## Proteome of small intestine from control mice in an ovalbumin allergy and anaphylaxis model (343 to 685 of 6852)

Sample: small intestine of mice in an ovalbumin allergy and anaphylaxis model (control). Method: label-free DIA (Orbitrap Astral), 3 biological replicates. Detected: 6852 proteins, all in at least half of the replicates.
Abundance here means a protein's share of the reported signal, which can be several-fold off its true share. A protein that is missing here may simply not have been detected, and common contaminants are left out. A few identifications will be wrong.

343. Pyrethroid hydrolase Ces2a (Ces2a) [Q8QZR3] [0.053%]
344. Dihydrolipoyl dehydrogenase, mitochondrial (Dld) [O08749] [0.053%]
345. Leukotriene A-4 hydrolase (Lta4h) [P24527] [0.053%]
346. Small ribosomal subunit protein uS12 (Rps23) [P62267] [0.052%]
347. Peroxiredoxin-2 (Prdx2) [Q61171] [0.052%]
348. GDP-mannose 4,6 dehydratase (Gmds) [Q8K0C9] [0.052%]
349. Glucose-6-phosphate isomerase (Gpi) [P06745] [0.052%]
350. Aminopeptidase B (Rnpep) [Q8VCT3] [0.052%]
351. Ras-related protein Rab-15 (Rab15) [Q8K386] [0.052%]
352. Vinculin (Vcl) [Q64727] [0.052%]
353. Eukaryotic translation initiation factor 3 subunit H (Eif3h) [Q91WK2] [0.052%]
354. Hexokinase-1 (Hk1) [P17710] [0.052%]
355. Very long-chain specific acyl-CoA dehydrogenase, mitochondrial (Acadvl) [P50544] [0.052%]
356. Major vault protein (Mvp) [Q9EQK5] [0.052%]
357. Arginine--tRNA ligase, cytoplasmic (Rars1) [Q9D0I9] [0.052%]
358. WD repeat-containing protein 1 (Wdr1) [O88342] [0.051%]
359. Fermitin family homolog 2 (Fermt2) [Q8CIB5] [0.051%]
360. Heterogeneous nuclear ribonucleoprotein A/B (Hnrnpab) [Q99020] [0.051%]
361. Aldo-keto reductase family 1 member A1 (Akr1a1) [Q9JII6] [0.051%]
362. Histone H1.0 (H1-0) [P10922] [0.051%]
363. Cytoplasmic dynein 1 heavy chain 1 (Dync1h1) [Q9JHU4] [0.051%]
364. Large ribosomal subunit protein eL38 (Rpl38) [Q9JJI8] [0.051%]
365. Cytochrome c oxidase subunit 7A2, mitochondrial (Cox7a2) [P48771] [0.05%]
366. Superoxide dismutase [Mn], mitochondrial (Sod2) [P09671] [0.05%]
367. Keratin, type I cytoskeletal 18 (Krt18) [P05784] [0.05%]
368. Dolichyl-diphosphooligosaccharide--protein glycosyltransferase 48 kDa subunit (Ddost) [O54734] [0.05%]
369. Arf-GAP with SH3 domain, ANK repeat and PH domain-containing protein 2 (Asap2) [Q7SIG6] [0.05%]
370. Diamine oxidase [copper-containing] (Aoc1) [Q8JZQ5] [0.05%]
371. Small nuclear ribonucleoprotein-associated protein B (Snrpb/Snrpn) [P27048] [0.05%]
372. Serine/threonine-protein phosphatase 2A 65 kDa regulatory subunit A alpha isoform (Ppp2r1a) [Q76MZ3] [0.049%]
373. Beta-mannosidase (Manba) [Q8K2I4] [0.049%]
374. Small ribosomal subunit protein eS21 (Rps21) [Q9CQR2] [0.049%]
375. Mitogen-activated protein kinase 1 (Mapk1) [P63085] [0.049%]
376. Lamin-B1 (Lmnb1) [P14733] [0.049%]
377. Proteasome subunit beta type-1 (Psmb1) [O09061] [0.049%]
378. Serrate RNA effector molecule homolog (Srrt) [Q99MR6] [0.049%]
379. Amino acid transporter heavy chain SLC3A2 (Slc3a2) [P10852] [0.049%]
380. 2-oxoglutarate dehydrogenase complex component E1 (Ogdh) [Q60597] [0.049%]
381. Small ribosomal subunit protein eS12 (Rps12) [P63323] [0.049%]
382. Pyruvate dehydrogenase protein X component, mitochondrial (Pdhx) [Q8BKZ9] [0.048%]
383. Proteasome subunit alpha type-4 (Psma4) [Q9R1P0] [0.048%]
384. Carbonic anhydrase 3 (Ca3) [P16015] [0.048%]
385. Nucleolin (Ncl) [P09405] [0.048%]
386. High mobility group protein B1 (Hmgb1) [P63158] [0.048%]
387. Neutral alpha-glucosidase AB (Ganab) [Q8BHN3] [0.048%]
388. Receptor-type tyrosine-protein phosphatase F (Ptprf) [A2A8L5] [0.048%]
389. Collagen alpha-1(XV) chain (Col15a1) [O35206] [0.048%]
390. Cysteine and glycine-rich protein 1 (Csrp1) [P97315] [0.048%]
391. Cell surface A33 antigen (Gpa33) [Q9JKA5] [0.047%]
392. FACT complex subunit SPT16 (Supt16h) [Q920B9] [0.047%]
393. Alpha-actinin-1 (Actn1) [Q7TPR4] [0.047%]
394. Lupus La protein homolog (Ssb) [P32067] [0.047%]
395. Adenylosuccinate lyase (Adsl) [P54822] [0.047%]
396. Gelsolin (Gsn) [P13020] [0.047%]
397. Leucine-rich repeat-containing protein 59 (Lrrc59) [Q922Q8] [0.047%]
398. Elongation factor Tu, mitochondrial (Tufm) [Q8BFR5] [0.047%]
399. Mucosal pentraxin (Mptx1) [Q8R1M8] [0.047%]
400. Peripherin (Prph) [P15331] [0.047%]
401. Activated RNA polymerase II transcriptional coactivator p15 (Sub1) [P11031] [0.047%]
402. Large ribosomal subunit protein eL27 (Rpl27) [P61358] [0.047%]
403. Unconventional myosin-VIIb (Myo7b) [Q99MZ6] [0.046%]
404. Heat shock protein HSP 90-alpha (Hsp90aa1) [P07901] [0.046%]
405. Transaldolase (Taldo1) [Q93092] [0.046%]
406. Claudin-3 (Cldn3) [Q9Z0G9] [0.046%]
407. UBX domain-containing protein 6 (Ubxn6) [Q99PL6] [0.046%]
408. 14-3-3 protein eta (Ywhah) [P68510] [0.046%]
409. Glycerol-3-phosphate phosphatase (Pgp) [Q8CHP8] [0.046%]
410. Heat shock 70 kDa protein 4 (Hspa4) [Q61316] [0.046%]
411. Cytochrome b5 type B (Cyb5b) [Q9CQX2] [0.046%]
412. Intelectin-1a (Itln1) [O88310] [0.046%]
413. 5'-AMP-activated protein kinase catalytic subunit alpha-1 (Prkaa1) [Q5EG47] [0.045%]
414. Unconventional myosin-Ia (Myo1a) [O88329] [0.045%]
415. Adenine phosphoribosyltransferase (Aprt) [P08030] [0.045%]
416. Sulfotransferase 1B1 (Sult1b1) [Q9QWG7] [0.045%]
417. ATP synthase peripheral stalk subunit OSCP, mitochondrial (Atp5po) [Q9DB20] [0.045%]
418. T-complex protein 1 subunit zeta (Cct6a) [P80317] [0.045%]
419. Transforming protein RhoA (Rhoa) [Q9QUI0] [0.045%]
420. PDZ and LIM domain protein 3 (Pdlim3) [O70209] [0.045%]
421. Eukaryotic translation initiation factor 6 (Eif6) [O55135] [0.045%]
422. Heterogeneous nuclear ribonucleoprotein U-like protein 2 (Hnrnpul2) [Q00PI9] [0.045%]
423. Peroxisomal multifunctional enzyme type 2 (Hsd17b4) [P51660] [0.045%]
424. Asparagine--tRNA ligase, cytoplasmic (Nars1) [Q8BP47] [0.044%]
425. 1-phosphatidylinositol 4,5-bisphosphate phosphodiesterase beta-3 (Plcb3) [P51432] [0.044%]
426. F-actin-capping protein subunit alpha-1 (Capza1) [P47753] [0.044%]
427. Sterol carrier protein 2 (Scp2) [P32020] [0.044%]
428. 5'(3')-deoxyribonucleotidase, cytosolic type (Nt5c) [Q9JM14] [0.044%]
429. Proteasome subunit alpha type-3 (Psma3) [O70435] [0.044%]
430. Glutaredoxin-1 (Glrx) [Q9QUH0] [0.044%]
431. Nucleoside diphosphate kinase A (Nme1) [P15532] [0.044%]
432. Exosome complex component 10 (Exosc10) [P56960] [0.044%]
433. Fatty acid synthase (Fasn) [P19096] [0.044%]
434. Ig gamma-2A chain C region secreted form (P01864) [0.044%]
435. Pyruvate kinase PKLR (Pklr) [P53657] [0.043%]
436. H-2 class I histocompatibility antigen, D-B alpha chain (H2-D1) [P01899] [0.043%]
437. Cytochrome b-c1 complex subunit 8 (Uqcrq) [Q9CQ69] [0.043%]
438. Sarcoplasmic/endoplasmic reticulum calcium ATPase 2 (Atp2a2) [O55143] [0.043%]
439. Electron transfer flavoprotein subunit beta (Etfb) [Q9DCW4] [0.043%]
440. 2,4-dienoyl-CoA reductase [(3E)-enoyl-CoA-producing], mitochondrial (Decr1) [Q9CQ62] [0.043%]
441. AP-2 complex subunit beta (Ap2b1) [Q9DBG3] [0.043%]
442. Ubiquitin-conjugating enzyme E2 N (Ube2n) [P61089] [0.043%]
443. Galactose mutarotase (Galm) [Q8K157] [0.043%]
444. Chymotrypsinogen B (Ctrb1) [Q9CR35] [0.043%]
445. Mesencephalic astrocyte-derived neurotrophic factor (Manf) [Q9CXI5] [0.043%]
446. Large ribosomal subunit protein eL24 (Rpl24) [Q8BP67] [0.042%]
447. Fructose-1,6-bisphosphatase isozyme 2 (Fbp2) [P70695] [0.042%]
448. Inactive phospholipase C-like protein 2 (Plcl2) [Q8K394] [0.042%]
449. Catalase (Cat) [P24270] [0.042%]
450. U1 small nuclear ribonucleoprotein 70 kDa (Snrnp70) [Q62376] [0.042%]
451. Heterogeneous nuclear ribonucleoprotein D0 (Hnrnpd) [Q60668] [0.042%]
452. NADH dehydrogenase [ubiquinone] iron-sulfur protein 3, mitochondrial (Ndufs3) [Q9DCT2] [0.042%]
453. Guanine nucleotide-binding protein subunit alpha-11 (Gna11) [P21278] [0.041%]
454. RNA-binding protein FUS (Fus) [P56959] [0.041%]
455. Large ribosomal subunit protein uL6 (Rpl9) [P51410] [0.041%]
456. 6-phosphogluconolactonase (Pgls) [Q9CQ60] [0.041%]
457. Prelamin-A/C (Lmna) [P48678] [0.041%]
458. Very-long-chain enoyl-CoA reductase (Tecr) [Q9CY27] [0.041%]
459. 14-3-3 protein sigma (Sfn) [O70456] [0.041%]
460. Low molecular weight phosphotyrosine protein phosphatase (Acp1) [Q9D358] [0.041%]
461. rRNA 2'-O-methyltransferase fibrillarin (Fbl) [P35550] [0.041%]
462. NADH dehydrogenase [ubiquinone] 1 beta subcomplex subunit 11, mitochondrial (Ndufb11) [O09111] [0.04%]
463. Ester hydrolase C11orf54 homolog (Q91V76) [0.04%]
464. Proteasome subunit beta type-4 (Psmb4) [P99026] [0.04%]
465. GPI-anchor transamidase component GPAA1 (Gpaa1) [Q9WTK3] [0.04%]
466. Heterogeneous nuclear ribonucleoprotein F (Hnrnpf) [Q9Z2X1] [0.04%]
467. Mitochondrial amidoxime reducing component 2 (Mtarc2) [Q922Q1] [0.04%]
468. Probable ATP-dependent RNA helicase DDX5 (Ddx5) [Q61656] [0.04%]
469. Ras GTPase-activating-like protein IQGAP2 (Iqgap2) [Q3UQ44] [0.04%]
470. D-beta-hydroxybutyrate dehydrogenase, mitochondrial (Bdh1) [Q80XN0] [0.04%]
471. Integrin beta-1 (Itgb1) [P09055] [0.04%]
472. Ig heavy chain V region AC38 205.12 (P06330) [0.04%]
473. Cullin-5 (Cul5) [Q9D5V5] [0.039%]
474. 14-3-3 protein gamma (Ywhag) [P61982] [0.039%]
475. ATP-dependent RNA helicase DDX3X (Ddx3x) [Q62167] [0.039%]
476. Collagen alpha-1(VI) chain (Col6a1) [Q04857] [0.039%]
477. Hepatoma-derived growth factor-related protein 2 (Hdgfl2) [Q3UMU9] [0.039%]
478. Lysophospholipase D GDPD1 (Gdpd1) [Q9CRY7] [0.039%]
479. Septin-7 (Septin7) [O55131] [0.039%]
480. Valine--tRNA ligase (Vars1) [Q9Z1Q9] [0.039%]
481. NADH dehydrogenase [ubiquinone] flavoprotein 2, mitochondrial (Ndufv2) [Q9D6J6] [0.039%]
482. Small nuclear ribonucleoprotein G (Snrpg) [P62309] [0.039%]
483. Pyruvate dehydrogenase E1 component subunit alpha, somatic form, mitochondrial (Pdha1) [P35486] [0.038%]
484. 14-3-3 protein theta (Ywhaq) [P68254] [0.038%]
485. Large ribosomal subunit protein uL24 (Rpl26) [P61255] [0.038%]
486. Large ribosomal subunit protein uL11 (Rpl12) [P35979] [0.038%]
487. Succinate--CoA ligase [ADP/GDP-forming] subunit alpha, mitochondrial (Suclg1) [Q9WUM5] [0.038%]
488. NADH dehydrogenase [ubiquinone] 1 beta subcomplex subunit 6 (Ndufb6) [Q3UIU2] [0.038%]
489. T-complex protein 1 subunit theta (Cct8) [P42932] [0.038%]
490. Ubiquitin-conjugating enzyme E2 L3 (Ube2l3) [P68037] [0.038%]
491. Leucine-rich repeat flightless-interacting protein 2 (Lrrfip2) [Q91WK0] [0.038%]
492. NADH-ubiquinone oxidoreductase 75 kDa subunit, mitochondrial (Ndufs1) [Q91VD9] [0.038%]
493. Succinate--CoA ligase [ADP-forming] subunit beta, mitochondrial (Sucla2) [Q9Z2I9] [0.037%]
494. ADP-ribosylation factor 1 (Arf1) [P84078] [0.037%]
495. Large ribosomal subunit protein eL21 (Rpl21) [O09167] [0.037%]
496. Transmembrane emp24 domain-containing protein 10 (Tmed10) [Q9D1D4] [0.037%]
497. S-phase kinase-associated protein 1 (Skp1) [Q9WTX5] [0.037%]
498. Aldo-keto reductase family 1 member C13 (Akr1c13) [Q8VC28] [0.037%]
499. Epiplakin (Eppk1) [Q8R0W0] [0.037%]
500. Son of sevenless homolog 1 (Sos1) [Q62245] [0.037%]
501. T-complex protein 1 subunit beta (Cct2) [P80314] [0.037%]
502. Sodium/glucose cotransporter 1 (Slc5a1) [Q8C3K6] [0.037%]
503. Cathepsin D (Ctsd) [P18242] [0.037%]
504. NADH dehydrogenase [ubiquinone] iron-sulfur protein 2, mitochondrial (Ndufs2) [Q91WD5] [0.037%]
505. Reticulon-3 (Rtn3) [Q9ES97] [0.037%]
506. Bone marrow proteoglycan (Prg2) [Q61878] [0.037%]
507. Mitochondrial import receptor subunit TOM20 homolog (Tomm20) [Q9DCC8] [0.037%]
508. DNA replication licensing factor MCM3 (Mcm3) [P25206] [0.037%]
509. 4-trimethylaminobutyraldehyde dehydrogenase (Aldh9a1) [Q9JLJ2] [0.037%]
510. Ras-related protein Rab-5C (Rab5c) [P35278] [0.037%]
511. Guanine nucleotide-binding protein G(I)/G(S)/G(O) subunit gamma-12 (Gng12) [Q9DAS9] [0.036%]
512. Poly(A) RNA polymerase, mitochondrial (Mtpap) [Q9D0D3] [0.036%]
513. Filamin-B (Flnb) [Q80X90] [0.036%]
514. NAD(P) transhydrogenase, mitochondrial (Nnt) [Q61941] [0.036%]
515. Heterogeneous nuclear ribonucleoprotein H (Hnrnph1) [O35737] [0.036%]
516. Aldo-keto reductase family 1 member B1 (Akr1b1) [P45376] [0.036%]
517. E3 ubiquitin-protein ligase TRAF7 (Traf7) [Q922B6] [0.036%]
518. Actin-related protein 2/3 complex subunit 1B (Arpc1b) [Q9WV32] [0.036%]
519. Large ribosomal subunit protein uL29 (Rpl35) [Q6ZWV7] [0.036%]
520. Cytosolic 10-formyltetrahydrofolate dehydrogenase (Aldh1l1) [Q8R0Y6] [0.036%]
521. Ribosome-binding protein 1 (Rrbp1) [Q99PL5] [0.036%]
522. Glutathione S-transferase Mu 2 (Gstm2) [P15626] [0.036%]
523. Myotrophin (Mtpn) [P62774] [0.036%]
524. Pancreatic alpha-amylase 2a5 (Amy2a5) [P00688] [0.035%]
525. Cytosol aminopeptidase (Lap3) [Q9CPY7] [0.035%]
526. Apolipoprotein A-IV (Apoa4) [P06728] [0.035%]
527. Proliferation-associated protein 2G4 (Pa2g4) [P50580] [0.035%]
528. Synaptic vesicle membrane protein VAT-1 homolog (Vat1) [Q62465] [0.035%]
529. Galectin-1 (Lgals1) [P16045] [0.035%]
530. Nesprin-1 (Syne1) [Q6ZWR6] [0.035%]
531. Prohibitin 1 (Phb1) [P67778] [0.035%]
532. Dihydropyrimidinase-related protein 2 (Dpysl2) [O08553] [0.035%]
533. Serine/threonine-protein phosphatase PP1-beta catalytic subunit (Ppp1cb) [P62141] [0.035%]
534. Glycerol-3-phosphate dehydrogenase [NAD(+)], cytoplasmic (Gpd1) [P13707] [0.035%]
535. T-complex protein 1 subunit delta (Cct4) [P80315] [0.035%]
536. Coatomer subunit alpha (Copa) [Q8CIE6] [0.035%]
537. Chloride intracellular channel protein 1 (Clic1) [Q9Z1Q5] [0.035%]
538. UDP-glucuronosyltransferase 1A7 (Ugt1a7) [Q6ZQM8] [0.035%]
539. Ras-related protein Rab-11B (Rab11b) [P46638] [0.035%]
540. Meiosis regulator and mRNA stability factor 1 (Marf1) [Q8BJ34] [0.035%]
541. Succinate dehydrogenase [ubiquinone] iron-sulfur subunit, mitochondrial (Sdhb) [Q9CQA3] [0.035%]
542. Catenin alpha-1 (Ctnna1) [P26231] [0.035%]
543. Caveolae-associated protein 1 (Cavin1) [O54724] [0.035%]
544. SUMO-conjugating enzyme UBC9 (Ube2i) [P63280] [0.034%]
545. Aspartate aminotransferase, cytoplasmic (Got1) [P05201] [0.034%]
546. NADH dehydrogenase [ubiquinone] 1 alpha subcomplex subunit 7 (Ndufa7) [Q9Z1P6] [0.034%]
547. Ras-related protein Rab-7a (Rab7a) [P51150] [0.034%]
548. NADH dehydrogenase [ubiquinone] 1 beta subcomplex subunit 9 (Ndufb9) [Q9CQJ8] [0.034%]
549. Vesicle-associated membrane protein-associated protein A (Vapa) [Q9WV55] [0.034%]
550. Splicing factor, proline- and glutamine-rich (Sfpq) [Q8VIJ6] [0.034%]
551. 3'(2'),5'-bisphosphate nucleotidase 1 (Bpnt1) [Q9Z0S1] [0.034%]
552. Fumarate hydratase, mitochondrial (Fh) [P97807] [0.034%]
553. Protein S100-A11 (S100a11) [P50543] [0.034%]
554. Cytochrome b-c1 complex subunit 7 (Uqcrb) [Q9D855] [0.034%]
555. Hypoxia up-regulated protein 1 (Hyou1) [Q9JKR6] [0.034%]
556. UMP-CMP kinase (Cmpk1) [Q9DBP5] [0.034%]
557. Large ribosomal subunit protein eL43 (Rpl37a) [P61514] [0.034%]
558. Caveolin-1 (Cav1) [P49817] [0.034%]
559. Filamin-C (Flnc) [Q8VHX6] [0.034%]
560. Glutathione synthetase (Gss) [P51855] [0.034%]
561. Coatomer subunit delta (Arcn1) [Q5XJY5] [0.033%]
562. Amine oxidase [flavin-containing] B (Maob) [Q8BW75] [0.033%]
563. Enoyl-CoA delta isomerase 1, mitochondrial (Eci1) [P42125] [0.033%]
564. Cytochrome c oxidase subunit NDUFA4 (Ndufa4) [Q62425] [0.033%]
565. PDZ and LIM domain protein 7 (Pdlim7) [Q3TJD7] [0.033%]
566. 14-3-3 protein beta/alpha (Ywhab) [Q9CQV8] [0.033%]
567. Protein Hook homolog 2 (Hook2) [Q7TMK6] [0.033%]
568. Large ribosomal subunit protein eL32 (Rpl32) [P62911] [0.033%]
569. Actin-related protein 2/3 complex subunit 5 (Arpc5) [Q9CPW4] [0.033%]
570. Large ribosomal subunit protein eL42 (Rpl36a) [P83882] [0.033%]
571. Endoplasmic reticulum resident protein 44 (Erp44) [Q9D1Q6] [0.033%]
572. ADP-ribosylation factor 4 (Arf4) [P61750] [0.033%]
573. Heterogeneous nuclear ribonucleoprotein L (Hnrnpl) [Q8R081] [0.033%]
574. Protein ERGIC-53 (Lman1) [Q9D0F3] [0.033%]
575. Non-POU domain-containing octamer-binding protein (Nono) [Q99K48] [0.033%]
576. ATP synthase F(0) complex subunit g, mitochondrial (Atp5mg) [Q9CPQ8] [0.033%]
577. Endoplasmic reticulum aminopeptidase 1 (Erap1) [Q9EQH2] [0.033%]
578. Adenylate kinase 2, mitochondrial (Ak2) [Q9WTP6] [0.033%]
579. F-actin-capping protein subunit alpha-2 (Capza2) [P47754] [0.033%]
580. Galectin-3 (Lgals3) [P16110] [0.033%]
581. Adenosine deaminase (Ada) [P03958] [0.033%]
582. Chymotrypsin-like elastase family member 3B (Cela3b) [Q9CQ52] [0.033%]
583. Cytochrome b-c1 complex subunit 9 (Uqcr10) [Q8R1I1] [0.033%]
584. Thioredoxin-like protein 1 (Txnl1) [Q8CDN6] [0.032%]
585. Serine/arginine-rich splicing factor 1 (Srsf1) [Q6PDM2] [0.032%]
586. Small ribosomal subunit protein uS14 (Rps29) [P62274] [0.032%]
587. Ketohexokinase (Khk) [P97328] [0.032%]
588. Decorin (Dcn) [P28654] [0.032%]
589. Signal peptide peptidase (Hm13) [Q9D8V0] [0.032%]
590. Spectrin beta chain, non-erythrocytic 1 (Sptbn1) [Q62261] [0.032%]
591. Pterin-4-alpha-carbinolamine dehydratase (Pcbd1) [P61458] [0.032%]
592. Isocitrate dehydrogenase [NADP], mitochondrial (Idh2) [P54071] [0.032%]
593. Coactosin-like protein (Cotl1) [Q9CQI6] [0.032%]
594. NADH dehydrogenase [ubiquinone] 1 beta subcomplex subunit 3 (Ndufb3) [Q9CQZ6] [0.032%]
595. Membrane-associated progesterone receptor component 1 (Pgrmc1) [O55022] [0.032%]
596. Costars family protein ABRACL (Abracl) [Q4KML4] [0.032%]
597. UDP-glucuronosyltransferase 2A3 (Ugt2a3) [Q8BWQ1] [0.032%]
598. Serine/threonine-protein phosphatase 2A catalytic subunit alpha isoform (Ppp2ca) [P63330] [0.032%]
599. Mitochondrial carrier homolog 2 (Mtch2) [Q791V5] [0.032%]
600. Nucleobindin-1 (Nucb1) [Q02819] [0.032%]
601. Glucosidase 2 subunit beta (Prkcsh) [O08795] [0.032%]
602. Lipid droplet-associated hydrolase (Ldah) [Q8BVA5] [0.031%]
603. NADH dehydrogenase [ubiquinone] 1 alpha subcomplex subunit 9, mitochondrial (Ndufa9) [Q9DC69] [0.031%]
604. T-complex protein 1 subunit alpha (Tcp1) [P11983] [0.031%]
605. Ubiquitin-like protein NEDD8 (Nedd8) [P29595] [0.031%]
606. Coronin-1C (Coro1c) [Q9WUM4] [0.031%]
607. Polyadenylate-binding protein 1 (Pabpc1) [P29341] [0.031%]
608. Putative adenosylhomocysteinase 3 (Ahcyl2) [Q68FL4] [0.031%]
609. Angiotensin-converting enzyme (Ace) [P09470] [0.031%]
610. Flavin-containing monooxygenase 5 (Fmo5) [P97872] [0.031%]
611. Elongin-B (Elob) [P62869] [0.031%]
612. Enoyl-CoA delta isomerase 2 (Eci2) [Q9WUR2] [0.031%]
613. Hypoxanthine-guanine phosphoribosyltransferase (Hprt1) [P00493] [0.031%]
614. Small ribosomal subunit protein eS27 (Rps27) [Q6ZWU9] [0.031%]
615. Proteasome subunit alpha type-2 (Psma2) [P49722] [0.031%]
616. Prohibitin-2 (Phb2) [O35129] [0.031%]
617. Guanine nucleotide-binding protein G(i) subunit alpha-2 (Gnai2) [P08752] [0.031%]
618. Glutathione S-transferase 3, mitochondrial (Mgst3) [Q9CPU4] [0.031%]
619. Amine oxidase [copper-containing] 3 (Aoc3) [O70423] [0.031%]
620. Alcohol dehydrogenase class-3 (Adh5) [P28474] [0.031%]
621. Glutathione S-transferase A2 (Gsta2/Gsta1) [P10648] [0.031%]
622. Ubiquitin-conjugating enzyme E2 variant 2 (Ube2v2) [Q9D2M8] [0.031%]
623. Annexin A11 (Anxa11) [P97384] [0.031%]
624. Small nuclear ribonucleoprotein Sm D2 (Snrpd2) [P62317] [0.031%]
625. Hsc70-interacting protein (St13) [Q99L47] [0.031%]
626. Y-box-binding protein 1 (Ybx1) [P62960] [0.031%]
627. Glutamine--fructose-6-phosphate aminotransferase [isomerizing] 1 (Gfpt1) [P47856] [0.031%]
628. ATP synthase F(0) complex subunit k, mitochondrial (Atp5mk) [Q78IK2] [0.03%]
629. Meprin A subunit beta (Mep1b) [Q61847] [0.03%]
630. NADH dehydrogenase [ubiquinone] flavoprotein 1, mitochondrial (Ndufv1) [Q91YT0] [0.03%]
631. Sorbitol dehydrogenase (Sord) [Q64442] [0.03%]
632. Xanthine dehydrogenase/oxidase (Xdh) [Q00519] [0.03%]
633. Four and a half LIM domains protein 1 (Fhl1) [P97447] [0.03%]
634. Elongation factor 1-delta (Eef1d) [P57776] [0.03%]
635. Proteasome subunit beta type-7 (Psmb7) [P70195] [0.03%]
636. Peptidyl-prolyl cis-trans isomerase F, mitochondrial (Ppif) [Q99KR7] [0.03%]
637. Tax1-binding protein 3 (Tax1bp3) [Q9DBG9] [0.03%]
638. Aspartyl aminopeptidase (Dnpep) [Q9Z2W0] [0.03%]
639. Lipoma-preferred partner homolog (Lpp) [Q8BFW7] [0.03%]
640. Pyruvate dehydrogenase E1 component subunit beta, mitochondrial (Pdhb) [Q9D051] [0.03%]
641. Acylcarnitine hydrolase (Ces2c) [Q91WG0] [0.03%]
642. Glutamine amidotransferase-like class 1 domain-containing protein 3, mitochondrial (Gatd3) [Q9D172] [0.029%]
643. Pregnancy zone protein (Pzp) [Q61838] [0.029%]
644. Ras-related protein Rap-1b (Rap1b) [Q99JI6] [0.029%]
645. Protein argonaute-2 (Ago2) [Q8CJG0] [0.029%]
646. Acidic leucine-rich nuclear phosphoprotein 32 family member A (Anp32a) [O35381] [0.029%]
647. Pre-mRNA-processing factor 19 (Prpf19) [Q99KP6] [0.029%]
648. Proteasome subunit beta type-8 (Psmb8) [P28063] [0.029%]
649. Ras-related protein Rab-1A (Rab1a) [P62821] [0.029%]
650. Trefoil factor 3 (Tff3) [Q62395] [0.029%]
651. E3 ubiquitin-protein ligase HUWE1 (Huwe1) [Q7TMY8] [0.029%]
652. Rho GTPase-activating protein 1 (Arhgap1) [Q5FWK3] [0.029%]
653. NSFL1 cofactor p47 (Nsfl1c) [Q9CZ44] [0.029%]
654. Proteasome subunit alpha type-5 (Psma5) [Q9Z2U1] [0.029%]
655. Dihydropteridine reductase (Qdpr) [Q8BVI4] [0.029%]
656. Translocon-associated protein subunit delta (Ssr4) [Q62186] [0.029%]
657. Nestin (Nes) [Q6P5H2] [0.029%]
658. Sphingosine-1-phosphate lyase 1 (Sgpl1) [Q8R0X7] [0.029%]
659. Polymeric immunoglobulin receptor (Pigr) [O70570] [0.029%]
660. Coatomer subunit gamma-1 (Copg1) [Q9QZE5] [0.028%]
661. Eukaryotic translation initiation factor 2 subunit 1 (Eif2s1) [Q6ZWX6] [0.028%]
662. Stress-induced-phosphoprotein 1 (Stip1) [Q60864] [0.028%]
663. Dolichyl-diphosphooligosaccharide--protein glycosyltransferase subunit STT3A (Stt3a) [P46978] [0.028%]
664. NADH dehydrogenase [ubiquinone] 1 beta subcomplex subunit 5, mitochondrial (Ndufb5) [Q9CQH3] [0.028%]
665. Ras-related protein Rab-2A (Rab2a) [P53994] [0.028%]
666. T-complex protein 1 subunit eta (Cct7) [P80313] [0.028%]
667. Na(+)/H(+) exchange regulatory cofactor NHE-RF2 (Nherf2) [Q9JHL1] [0.028%]
668. Surfeit locus protein 4 (Surf4) [Q64310] [0.028%]
669. Activity-dependent neuroprotector homeobox protein (Adnp) [Q9Z103] [0.028%]
670. Dihydrolipoyllysine-residue acetyltransferase component of pyruvate dehydrogenase complex, mitochondrial (Dlat) [Q8BMF4] [0.028%]
671. Tumor protein D52 (Tpd52) [Q62393] [0.028%]
672. Transmembrane 9 superfamily member 2 (Tm9sf2) [P58021] [0.028%]
673. Queuosine 5'-phosphate N-glycosylase/hydrolase (QNG1) [G3X8U3] [0.028%]
674. Alpha-centractin (Actr1a) [P61164] [0.028%]
675. Plectin (Plec) [Q9QXS1] [0.028%]
676. Tubulin beta-6 chain (Tubb6) [Q922F4] [0.028%]
677. Coronin-1B (Coro1b) [Q9WUM3] [0.028%]
678. Importin subunit beta-1 (Kpnb1) [P70168] [0.028%]
679. Proteasome subunit beta type-10 (Psmb10) [O35955] [0.028%]
680. NADH dehydrogenase [ubiquinone] 1 alpha subcomplex subunit 8 (Ndufa8) [Q9DCJ5] [0.028%]
681. Protein transport protein Sec61 subunit alpha isoform 1 (Sec61a1) [P61620] [0.028%]
682. Mitochondrial peptide methionine sulfoxide reductase (Msra) [Q9D6Y7] [0.028%]
683. Polypyrimidine tract-binding protein 1 (Ptbp1) [P17225] [0.028%]
684. NADH dehydrogenase [ubiquinone] iron-sulfur protein 4, mitochondrial (Ndufs4) [Q9CXZ1] [0.028%]
685. Aminoacylase-1 (Acy1) [Q99JW2] [0.028%]